# Proteome of postmortem human putamen in Parkinson's disease compared with neurologically normal donors

Putamen tissue from the dorsal striatum was taken postmortem from donors with pathologically confirmed Parkinson's disease and from donors without neurological disease, and its proteins were measured by isobaric-tag mass spectrometry. The putamen receives dense dopaminergic input from the substantia nigra, whose neurons degenerate in Parkinson's disease, and it is the striatal region most tied to the motor symptoms. Patients typically received dopaminergic medication such as levodopa during life.

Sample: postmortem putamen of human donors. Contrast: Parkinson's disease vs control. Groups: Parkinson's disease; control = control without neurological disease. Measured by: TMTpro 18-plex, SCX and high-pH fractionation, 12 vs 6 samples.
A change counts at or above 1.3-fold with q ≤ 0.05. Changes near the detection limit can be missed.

Of 4657 proteins compared, 1 was higher and 5 lower in “Parkinson's disease” than in “control”.

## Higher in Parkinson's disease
Gene,Protein id,Protein name,Fold change,Replicates agreeing
DKK3,Q9UBP4,Dickkopf-related protein 3,1.3-fold,12/12

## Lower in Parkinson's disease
Gene,Protein id,Description,Fold change,Replicates agreeing
SLC6A3,Q01959,Sodium-dependent dopamine transporter,3.1-fold,12/12
TH,P07101,Tyrosine 3-monooxygenase,2.7-fold,12/12
ALDH1A1,P00352,Aldehyde dehydrogenase 1A1,2.1-fold,12/12
CIRBP,Q14011,Cold-inducible RNA-binding protein,2-fold,11/12
IGSF21,Q96ID5,Immunoglobulin superfamily member 21,1.7-fold,12/12

The dopamine transporter (SLC6A3), tyrosine hydroxylase (TH) and ALDH1A1 are lower in Parkinson's disease putamen. All three are made by nigral dopaminergic neurons and carried to their striatal axon terminals, so their drop reflects loss of this innervation and not changes in striatal cells themselves. Postmortem tissue also varies with disease duration, treatment history and time to autopsy.